Title: Proteins of plasma HDL from golden Syrian hamsters given a control adenovirus

High-density lipoprotein was isolated by ultracentrifugation as the 1.063–1.21 g/ml density fraction from the plasma of chow-fed golden Syrian hamsters. The animals had received an adenovirus carrying no transgene six days earlier, so this is the baseline HDL of the hamster. Unlike mice, hamsters make their own cholesteryl ester transfer protein (CETP), which exchanges cholesteryl ester and triglyceride between lipoproteins.

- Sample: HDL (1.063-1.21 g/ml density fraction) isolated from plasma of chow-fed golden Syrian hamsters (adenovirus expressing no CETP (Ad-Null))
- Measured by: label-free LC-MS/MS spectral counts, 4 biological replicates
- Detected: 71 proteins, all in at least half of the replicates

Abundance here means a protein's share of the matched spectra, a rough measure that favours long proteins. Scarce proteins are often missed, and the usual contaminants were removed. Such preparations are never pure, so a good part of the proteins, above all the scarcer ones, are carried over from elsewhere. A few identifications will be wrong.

1. Apoa1 – apolipoprotein A-I precursor [A0A1U7Q2B6] — 44%
2. Alb – serum albumin precursor [A0A1U7Q2I1] — 9.9%
3. Apoa4 – apolipoprotein A-IV [A0A1U7QMM4] — 6.2%
4. Apoe – apolipoprotein E [A0A1U7QUL7] — 5%
5. Apoa2 – apolipoprotein A-II [A0A1U7R7S5] — 3.4%
6. Apob – apolipoprotein B-100 [A0A1U7QU07] — 3.1%
7. Cndp1 – beta-Ala-His dipeptidase [A0A1U8CLW4] — 2.9%
8. Apoc3 – apolipoprotein C-III [A0A1U7QK70] — 2.6%
9. Apoc2 – apolipoprotein C-II isoform X2 [A0A1U8CN60] — 2.6%
10. Apom – apolipoprotein M [A0A1U7QVF5] — 2.5%
11. Pon1 – serum paraoxonase/arylesterase 1 [A0A1U7RA96] — 1.8%
12. Gc – vitamin D-binding protein [A0A1U8BMS0] — 0.94%
13. Fetub – fetuin-B [A0A1U7QP51] — 0.93%
14. Ahsg – alpha-2-HS-glycoprotein [A0A1U8BVC5] — 0.87%
15. Psap – prosaposin isoform X3 [A0A1U8BPW9] — 0.81%
16. LOC101825362 – Serum amyloid A protein [A0A1U7RDX9] — 0.76%
17. APOC1 – Apolipoprotein C-I [A0A1U7QUM6] — 0.74%
18. LOC101828182 – serotransferrin [A0A1U8BSW4] — 0.66%
19. LOC101830930 – complement C4 isoform X1 [A0A1U8CS54] — 0.61%
20. Ttr – Transthyretin [A0A1U7Q643] — 0.58%
21. Rbp4 – Retinol-binding protein [A0A1U7QD37] — 0.53%
22. Gpld1 – phosphatidylinositol-glycan-specific phospholipase D [A0A3Q0CE61] — 0.51%
23. Cetp – Cholesteryl ester transfer protein [A0A1U7QGU4] — 0.41%
24. Clu – Clusterin [A0A1U8C2W4] — 0.36%, found in 3 of 4
25. Fga – fibrinogen alpha chain [A0A1U7QP17] — 0.36%
26. F2 – Prothrombin [A0A1U7QFC8] — 0.29%
27. Itih4 – inter-alpha-trypsin inhibitor heavy chain H4 isoform X2 [A0A1U8CXF6] — 0.27%
28. Apoh – beta-2-glycoprotein 1 [A0A1U7QB41] — 0.25%
29. Ppbp – platelet basic protein [A0A1U7QAS5] — 0.25%
30. Lcat – phosphatidylcholine-sterol acyltransferase [A0A1U7QCW4] — 0.24%
31. Apod – Apolipoprotein D [A0A3Q0CSM2] — 0.23%, found in 3 of 4
32. Crp – Pentaxin [A0A1U7QPL0] — 0.21%, found in 3 of 4
33. C3 – complement C3 [A0A3Q0D994] — 0.21%
34. Pltp – phospholipid transfer protein [A0A1U7RB45] — 0.21%, found in 3 of 4
35. LOC101835835 – serine protease inhibitor A3N-like isoform X1 [A0A1U8BVP4] — 0.19%
36. Q9QWA6 – Serum amyloid A protein — 0.18%
37. Apof – apolipoprotein F [A0A1U7R2N2] — 0.18%, found in 3 of 4
38. Pcyox1 – prenylcysteine oxidase 1 [A0A1U7QQY0] — 0.17%, found in 3 of 4
39. LOC101843608 – C-C motif chemokine [A0A1U7QQI8] — 0.17%, found in 3 of 4
40. Agt – angiotensinogen [A0A1U7QEW9] — 0.17%, found in 3 of 4
41. Gsn – gelsolin isoform X1 [A0A1U7R6U4] — 0.17%, found in 3 of 4
42. Serpina1 – alpha-1-antitrypsin isoform X1 [A0A1U8BK25] — 0.15%
43. LOC110340613 – serine protease inhibitor A3N-like [A0A3Q0CH40] — 0.14%
44. Thbs1 – thrombospondin-1 isoform X1 [A0A1U7Q315] — 0.14%, found in 3 of 4
45. Serpina6 – corticosteroid-binding globulin precursor [A0A1U7Q9B1] — 0.14%
46. Kng1 – kininogen-1 isoform X1 [A0A1U7QDL3] — 0.14%, found in 3 of 4
47. Igfals – insulin-like growth factor-binding protein complex acid labile subunit isoform X2 [A0A3Q0DA19] — 0.14%, found in 3 of 4
48. Ambp – protein AMBP [A0A1U7QUT5] — 0.12%
49. CUNH5orf46 – Uncharacterized protein C5orf46 homolog [A0A3Q0CQH1] — 0.11%
50. Serpinf2 – alpha-2-antiplasmin [A0A1U8BM09] — 0.1%, found in 3 of 4
51. Tfrc – transferrin receptor protein 1 [A0A1U7QRP4] — 0.1%
52. Vtn – vitronectin [A0A1U7QY02] — 0.1%, found in 3 of 4
53. Dsg1 – desmoglein-1 [A0A3Q0DCL0] — 0.1%, found in 3 of 4
54. Dsp – desmoplakin isoform X1 [A0A1U7QFC3] — 0.086%, found in 3 of 4
55. Tfpi – Tissue factor pathway inhibitor [A0A1U8CFC8] — 0.085%, found in 3 of 4
56. Itih2 – inter-alpha-trypsin inhibitor heavy chain H2 precursor [A0A1U7Q2C1] — 0.074%, found in 2 of 4
57. LOC101830867 – complement factor H-related protein 1 [A0A3Q0CW14] — 0.065%, found in 2 of 4
58. Napsa – napsin-A [A0A3Q0DF55] — 0.062%, found in 3 of 4
59. Pcyox1l – prenylcysteine oxidase-like [A0A1U7R9E2] — 0.061%, found in 2 of 4
60. LOC110341213 – T-cell immunoglobulin and mucin domain-containing protein 2-like isoform X2 [A0A3Q0CTA0] — 0.061%, found in 2 of 4
61. Itgb2 – Integrin beta [A0A1U8BT74] — 0.059%, found in 2 of 4
62. HPP – Pregnancy protein 60 kDa [Q60552] — 0.048%, found in 3 of 4
63. LOC101833293 – Serum amyloid A protein [A0A3Q0DAE5] — 0.043%, found in 2 of 4
64. Ppia – peptidyl-prolyl cis-trans isomerase A [A0A1U7RE28] — 0.043%, found in 2 of 4
65. Vnn1 – pantetheinase [A0A3Q0CGD2] — 0.032%, found in 2 of 4
66. Itih3 – inter-alpha-trypsin inhibitor heavy chain H3 precursor [A0A1U7Q227] — 0.032%, found in 2 of 4
67. LOC101833042 – serum amyloid A-3 protein-like [A0A3Q0CGH7] — 0.03%, found in 2 of 4
68. Vcam1 – vascular cell adhesion protein 1 [A0A1U7QQK8] — 0.029%, found in 2 of 4
69. Ihh – Hedgehog protein [A0A1U8BPJ9] — 0.028%, found in 2 of 4
70. Itgam – integrin alpha-M isoform X2 [A0A1U7Q562] — 0.022%, found in 2 of 4
71. F10 – coagulation factor X [A0A3Q0CQC4] — 0.022%, found in 2 of 4

Apolipoprotein A-I leads by a wide margin, followed by albumin, apoA-IV, apoE and apoA-II, the expected make-up of an HDL fraction. Apolipoprotein B-100 is also detected, probably from some LDL or VLDL carried over in the density cut. Endogenous hamster CETP is detected along with HDL enzymes such as paraoxonase 1, LCAT and PLTP, and fibrinogen alpha chain is a low-level trace from blood. Values are each protein's share of the total protein signal, not absolute amounts.